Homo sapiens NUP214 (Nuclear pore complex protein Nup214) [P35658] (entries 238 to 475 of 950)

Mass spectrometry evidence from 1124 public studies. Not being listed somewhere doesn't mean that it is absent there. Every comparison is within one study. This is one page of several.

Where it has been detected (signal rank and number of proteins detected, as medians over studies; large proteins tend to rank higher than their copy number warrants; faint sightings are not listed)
DKFZ-BT40 cells | no. 1300 of 5600 (1 study)
LNCaP cells | no. 1200 of 5000 (8 studies, middle half 930 to 1800)
H460 cells | no. 1200 of 4800 (2 studies, 890 to 1400)
OVCAR-8 cells | no. 1300 of 6300 (2 studies, 470 to 2200)
MDA-MB-468 cells | no. 1300 of 5600 (5 studies, 1100 to 1900)
T-ALL cells | no. 1200 of 4800 (2 studies, 930 to 1400)
SiHa cells (Homo sapiens with Human papillomavirus type 16) | no. 1100 of 3900 (1 study)
blood outgrowth endothelial cells | no. 1500 of 8300 (1 study)
medulloblastoma | no. 1500 of 7700 (2 studies, 1200 to 1800)
colorectal cancer organoids | no. 1300 of 6200 (3 studies, 830 to 2100)
HSMM-C3 cells | no. 1100 of 4100 (1 study)
SW1710 cells | no. 860 of 2500 (1 study)
Caco-2 cells | no. 1200 of 5200 (5 studies, 960 to 2400)
valve interstitial cells | no. 1500 of 7600 (1 study)
SF188 cells | no. 900 of 2800 (1 study)
KG-1a cells | no. 1300 of 6000 (1 study)
SK-N-SH cells (Homo sapiens with West Nile virus) | no. 970 of 3200 (1 study)
BeWo b30 cells | no. 1100 of 4000 (1 study)
dermal lymphatic endothelial cells | no. 1200 of 4600 (1 study)
dermal microvascular endothelial cells | no. 1400 of 6700 (2 studies)
OECM-1 cells | no. 1400 of 6700 (1 study)
JHOC-5 cells | no. 1400 of 6900 (2 studies, 1300 to 1600)
ovarian tumor | no. 1500 of 7300 (3 studies, 1300 to 1900)
QBI-293 cells | no. 1400 of 7000 (1 study)
BT-474 cells | no. 1300 of 5800 (4 studies, 880 to 2100)
HCA2 fibroblasts | no. 770 of 2000 (1 study)
CD3+ T cells | no. 970 of 3100 (1 study)
HMC3 cells | no. 1600 of 8100 (2 studies, 840 to 2300)
HFFF-TERT fibroblasts | no. 1500 of 6900 (2 studies, 390 to 2500)
OVCAR-3 cells | no. 1500 of 7300 (3 studies, 950 to 2200)
MDA-MB-231 cells | no. 1200 of 4700 (35 studies, middle half 1000 to 1800)
MIA PaCa-2 cells | no. 1400 of 6100 (9 studies, middle half 600 to 1500)
iPSC-derived astrocytes (Homo sapiens with JC polyomavirus) | no. 1500 of 7600 (1 study)
U2OS cells | no. 1200 of 4800 (20 studies, middle half 650 to 1500)
H9 embryonic stem cells | no. 1200 of 4600 (1 study)
NCI-H838 cells | no. 1000 of 3100 (1 study)
KM12 cells | no. 1300 of 5500 (2 studies, 1100 to 1500)
CD4+ T cells | no. 1300 of 5200 (4 studies, 1200 to 1300)
Calu-3 cells (Homo sapiens with Severe acute respiratory syndrome coronavirus 2) | no. 1500 of 7400 (4 studies, 580 to 2500)
HUVEC-CS cells | no. 1400 of 5900 (1 study)
colon organoids | no. 1300 of 5400 (2 studies, 880 to 1700)
peripheral blood leukemia cells | no. 1300 of 5600 (3 studies, 1100 to 1600)
SK-N-SH cells (Homo sapiens with Japanese encephalitis virus) | no. 1000 of 3200 (1 study)
hepatocyte-like cells | no. 1000 of 3300 (1 study)
OKF6/TERT1 cells | no. 1200 of 4100 (1 study)
MM.1S cells | no. 1400 of 5600 (8 studies, middle half 1000 to 1600)
bronchial epithelial cells (Homo sapiens with Severe acute respiratory syndrome-related coronavirus) | no. 1300 of 5400 (1 study)
HEK293T cells (Homo sapiens with Human immunodeficiency virus 1) | no. 510 of 800 (1 study)
neural progenitor cells | no. 1400 of 5700 (5 studies, 570 to 2400)
KURAMOCHI cells | no. 1300 of 5100 (1 study)
nasal mucosa | no. 1100 of 4000 (1 study)
SKM-1 cells | no. 1400 of 6000 (1 study)
HFFF-TERT fibroblasts (Homo sapiens with Vaccinia virus) | no. 1500 of 6900 (2 studies, 410 to 2600)
WPMY-1 cells | no. 1000 of 3100 (1 study)
brain microvascular endothelial cells | no. 1300 of 4900 (5 studies, 1200 to 1700)
IGROV1 cells | no. 1300 of 5200 (1 study)
pancreatic cancer cells | no. 1500 of 6300 (3 studies, 460 to 1800)
HEK293T cells (Homo sapiens with Human immunodeficiency virus 2) | no. 520 of 820 (1 study)
ileum | no. 1100 of 3500 (1 study)
bronchial epithelial cells (Homo sapiens with Severe acute respiratory syndrome coronavirus 2) | no. 1300 of 5400 (1 study)
peripheral blood leukocytes | no. 1200 of 4100 (1 study)
HEK293T cells | no. 1400 of 5400 (44 studies, middle half 770 to 1800)
regulatory T cells | no. 1000 of 3100 (1 study)
MCF10A cells | no. 1400 of 5600 (9 studies, middle half 1200 to 2100)
KM12SM cells | no. 1500 of 6700 (1 study)
glioblastoma cells | no. 1500 of 6400 (5 studies, 790 to 2300)
MCF-7 cells | no. 1300 of 5200 (26 studies, middle half 1000 to 2000)
T-REx-293 cells | no. 1600 of 7100 (2 studies, 860 to 2300)
CD34+ bone marrow cells | no. 1200 of 4100 (1 study)
UM-UC-3 cells | no. 1200 of 4100 (2 studies, 990 to 1400)
iPSC-derived astrocytes | no. 1500 of 6800 (4 studies, 980 to 2900)
AC16 cells | no. 1500 of 6500 (2 studies, 1400 to 1600)
SEM cells | no. 1700 of 8100 (1 study)
THP-1 cells | no. 1300 of 5000 (16 studies, middle half 870 to 1700)
AML blasts | no. 1400 of 5800 (2 studies, 1400 to 1500)
RERF-LC-KJ cells | no. 1100 of 3300 (1 study)
HEK293 cells | no. 1500 of 5900 (48 studies, middle half 1000 to 1800)
HPAC cells | no. 1200 of 4300 (2 studies, 940 to 1500)
A673 cells | no. 1500 of 5900 (2 studies, 1000 to 1900)
1411H cells | no. 860 of 2100 (1 study)
HUVEC | no. 1500 of 6500 (5 studies, 1300 to 2300)
Calu-3 cells | no. 1600 of 7400 (2 studies, 830 to 2500)
SW620 cells | no. 1500 of 6500 (5 studies, 920 to 1600)
aortic endothelial cells | no. 1500 of 6100 (2 studies, 1400 to 1600)
ChiPS4 cells | no. 1200 of 3900 (1 study)
NB4 cells | no. 1300 of 4900 (2 studies, 990 to 1700)
conventional CD4+ T cells | no. 1000 of 3000 (1 study)
PL-21 cells | no. 1500 of 5700 (1 study)
peripheral blood AML blasts | no. 1400 of 5500 (1 study)
HK-2 cells (Homo sapiens with Severe acute respiratory syndrome coronavirus 2) | no. 1300 of 4300 (1 study)
SCC61 cells | no. 1100 of 3300 (1 study)
LX-2 cells | no. 1700 of 7300 (2 studies, 1100 to 2200)
AsPC-1 cells | no. 1400 of 5300 (2 studies, 940 to 1900)
monocytes | no. 1200 of 3900 (1 study)
T cells | no. 1300 of 4400 (5 studies, 520 to 2100)
UMRC-2 cells | no. 950 of 2400 (1 study)
PeTa cells | no. 1200 of 3700 (1 study)
epidermal keratinocytes | no. 1100 of 3400 (2 studies, 240 to 2000)
OVSAHO cells | no. 1400 of 5000 (1 study)
iPSC-derived cardioids | no. 1300 of 4600 (1 study)
SK-N-BE(2) cells | no. 1600 of 6600 (2 studies, 890 to 2300)
PSN1 cells | no. 1900 of 8900 (1 study)
HFF-1 cells (Homo sapiens with Human betaherpesvirus 5) | no. 1400 of 5100 (1 study)
ALL-SIL cells | no. 1100 of 3300 (1 study)
mammary epithelial and breast cancer cell lines | no. 1300 of 4300 (1 study)
metastatic pancreatic ductal adenocarcinoma tumor | no. 1700 of 7000 (1 study)
pluripotent stem cell-derived neurons | no. 1300 of 4100 (1 study)
medulloblastoma tumor | no. 1800 of 8300 (1 study)
ARPE-19 cells | no. 1600 of 6600 (2 studies, 720 to 2500)
liver sinusoidal endothelial cells | no. 1700 of 6800 (1 study)
HPNE cells | no. 1400 of 4900 (1 study)
OPM-2 cells | no. 1800 of 8100 (1 study)
U251 cells | no. 1500 of 5400 (3 studies, 1100 to 1500)
SK-MEL-147 cells | no. 1800 of 8000 (1 study)
ABC-1 cells | no. 1200 of 3300 (1 study)
WM-266-4 cells | no. 1000 of 2500 (1 study)
WaGa cells (Homo sapiens with Merkel cell polyomavirus) | no. 1300 of 4200 (1 study)
hepatic progenitor cells | no. 1200 of 3400 (1 study)
OCI cells | no. 1100 of 2900 (1 study)
A431 cells | no. 1800 of 8000 (2 studies, 1100 to 2500)
Jurkat cells | no. 1600 of 6200 (17 studies, middle half 1400 to 2100)
Huh1 cells | no. 1600 of 5900 (2 studies, 810 to 2300)
LP-1 cells | no. 1800 of 8100 (1 study)
midbrain organoids | no. 1600 of 6300 (1 study)
iPSC-derived cardiomyocytes | no. 1600 of 6000 (7 studies, 920 to 3700)
thymus | no. 1100 of 3100 (1 study)
CHME3 cells | no. 1300 of 3800 (1 study)
trophoblast stem cells | no. 1500 of 5200 (2 studies, 950 to 2000)
ME-1 cells | no. 1600 of 5800 (1 study)
NCH82 cells | no. 1000 of 2600 (1 study)
SK-MEL-2 cells | no. 1700 of 6600 (1 study)
iPSC-derived podocytes | no. 1200 of 3400 (1 study)
cortical organoids | no. 1500 of 4900 (3 studies, 540 to 2500)
HFF-1 cells | no. 1800 of 7200 (2 studies, 1200 to 2300)
synovial fibroblasts | no. 1600 of 6000 (1 study)
A431/CCKBR cells | no. 1200 of 3500 (1 study)
MKN45 cells | no. 1000 of 2400 (1 study)
bone marrow mesenchymal stromal cells | no. 1600 of 5800 (1 study)
JeKo-1 cells | no. 1600 of 5500 (1 study)
low-grade serous ovarian cancer cells | no. 1200 of 3400 (1 study)
BLM cells | no. 1900 of 7700 (1 study)
OCI-AML3 cells | no. 1500 of 5100 (2 studies, 910 to 2100)
EGI-1 cells | no. 1600 of 5800 (1 study)
HT-1080 cells | no. 1400 of 4200 (3 studies, 780 to 1700)
RPTEC/TERT1 cells | no. 1200 of 3300 (2 studies)
HepG2 cells | no. 1700 of 6000 (20 studies, middle half 1200 to 2000)
CaOV3 cells | no. 1500 of 5000 (1 study)
pancreatic duct-like organoids | no. 1500 of 5200 (2 studies, 1200 to 1900)
MOLM-13 cells | no. 1600 of 5800 (3 studies, 1000 to 1800)
fibroblastic foci | no. 1100 of 2700 (1 study)
neurons | no. 1700 of 5800 (1 study)
HFE145 cells | no. 1100 of 2400 (1 study)
NCI-H660 cells | no. 2100 of 9500 (1 study)
induced neurons | no. 1800 of 6700 (4 studies, 550 to 2300)
B-ALL cells | no. 940 of 1800 (1 study)
H441 cells | no. 1900 of 7600 (3 studies, 1300 to 2000)
trophectoderm stem cells | no. 1200 of 3000 (1 study)
22Rv1 cells | no. 1600 of 5200 (7 studies, 560 to 3400)
NCI-H1975 cells | no. 1600 of 5500 (2 studies, 1200 to 2100)
HD-MB03 cells | no. 1500 of 4300 (2 studies, 850 to 2100)
A375R cells | no. 1700 of 5600 (1 study)
Ramos cells | no. 1700 of 5500 (4 studies, 1000 to 1800)
ECRF24 cells | no. 1300 of 3300 (1 study)
kidney tubules | no. 1600 of 5000 (1 study)
H4 neuroglioma cells | no. 1300 of 3500 (1 study)
EA.hy926 cells | no. 2000 of 7900 (2 studies, 1500 to 2500)
double-positive cells | no. 1700 of 5800 (1 study)
induced regulatory T cells | no. 1300 of 3500 (1 study)
BE(2)-C cells | no. 1700 of 5400 (2 studies)
Expi293F cells | no. 1300 of 3400 (1 study)
NT2-D1 cells | no. 1600 of 4800 (1 study)
SK-OV-3 cells | no. 1500 of 4400 (4 studies, 1000 to 1700)
granulosa cells | no. 1500 of 4600 (3 studies, 1300 to 1800)
pancreatic tumor | no. 2100 of 8200 (2 studies, 1900 to 2200)
Ewing sarcoma cells | no. 1900 of 7300 (1 study)
MOLT-16 cells | no. 1300 of 3400 (1 study)
MEG-01 cells | no. 1900 of 7300 (2 studies, 1700 to 2200)
MKL-1 cells (Homo sapiens with Merkel cell polyomavirus) | no. 1400 of 3900 (1 study)
endothelial colony forming cells | no. 2100 of 8300 (1 study)
PC-3 cells | no. 1700 of 5800 (10 studies, middle half 1300 to 2000)
A549 cells (Homo sapiens with Severe acute respiratory syndrome coronavirus 2) | no. 1500 of 4100 (4 studies, 930 to 2100)
P12-ICHIKAWA cells | no. 1300 of 3300 (1 study)
MV4-11 cells | no. 1900 of 6700 (5 studies, 1100 to 1900)
OV231 cells | no. 1900 of 7200 (1 study)
NCI-H23 cells | no. 1800 of 6100 (2 studies, 1700 to 1900)
JSQ-3 cells | no. 1300 of 3300 (1 study)
pluripotent stem cells | no. 1700 of 5600 (1 study)
T47D cells | no. 1500 of 4300 (8 studies, middle half 1000 to 1900)
enteroids | no. 1800 of 6300 (1 study)
RT-112 cells | no. 1200 of 2600 (1 study)
PEER cells | no. 1400 of 3400 (1 study)
HT-29 cells | no. 2000 of 7500 (5 studies, 960 to 3200)
neural stem cell spheroids | no. 1200 of 2600 (1 study)
patient-derived tumoroids | no. 1900 of 6600 (1 study)
SK-MEL-239 cells | no. 1600 of 4700 (1 study)
sperm | no. 1500 of 4000 (7 studies, 100 to 2700)
Capan-2 cells | no. 1700 of 4900 (1 study)
451Lu cells | no. 1500 of 4000 (1 study)
activated CD4+ T cells | no. 1400 of 3400 (1 study)
telencephalic organoids | no. 1800 of 5900 (1 study)
iPSC-derived macrophages | no. 2000 of 7200 (2 studies, 1600 to 2500)
hCMEC/D3 cells | no. 1800 of 5500 (2 studies)
neuroblastoma cells | no. 1200 of 2700 (2 studies, 900 to 1600)
A549-ACE2 cells (Homo sapiens with Severe acute respiratory syndrome-related coronavirus) | no. 1800 of 5700 (1 study)
frontal lobe | no. 1300 of 3000 (1 study)
SW48 cells | no. 1400 of 3400 (1 study)
HBLAK cells | no. 1200 of 2400 (1 study)
hematopoietic stem cells | no. 1400 of 3500 (1 study)
EBC-1 cells | no. 1700 of 5000 (2 studies, 1500 to 1900)
RCC4 cells | no. 1900 of 6300 (1 study)
umbilical vein endothelial cells | no. 1800 of 5600 (4 studies, 480 to 2000)
cancer-associated fibroblasts | no. 2000 of 6700 (2 studies, 1100 to 2900)
lymph node perfusate | no. 940 of 1500 (1 study)
HCT116 cells | no. 1900 of 5700 (29 studies, middle half 1400 to 2100)
HLE-B3 cells | no. 1700 of 4600 (1 study)
cholangiocytes | no. 2100 of 7500 (1 study)
SUP-T1 cells | no. 1400 of 3100 (1 study)
proximal tubular epithelial cells | no. 2000 of 6400 (1 study)
PC-3 and PC-3M cells | no. 1300 of 2600 (1 study)
articular chondrocytes | no. 2100 of 7200 (1 study)
HPB-ALL cells | no. 1400 of 3200 (1 study)
DLD-1 cells | no. 1500 of 3800 (9 studies, middle half 1500 to 1700)
breast cell lines | no. 1200 of 2300 (1 study)
astrocytes | no. 1700 of 4800 (2 studies, 1100 to 2300)
alveolar type 2 epithelial cells | no. 1300 of 2600 (1 study)
UPMD2 cells | no. 1400 of 3200 (1 study)
NCI-H1650 cells | no. 1400 of 3300 (1 study)
CCRF-CEM cells | no. 1500 of 3600 (1 study)
liver metastasis | no. 2100 of 7000 (1 study)
KM12C cells | no. 2100 of 6800 (1 study)
BT12 cells | no. 1200 of 2400 (1 study)
OV81.2 cells | no. 2100 of 7200 (1 study)
neutrophils | no. 1400 of 3100 (4 studies, 720 to 2600)
Caki-1 cells | no. 1300 of 2800 (2 studies, 980 to 1700)
LS174T cells | no. 1700 of 4700 (2 studies, 1500 to 2000)
bone marrow leukemic blasts | no. 1200 of 2200 (1 study)
iPSC-derived cortical neurons | no. 1900 of 5500 (2 studies, 1600 to 2200)
iPSC-derived endothelial cells | no. 2100 of 6700 (1 study)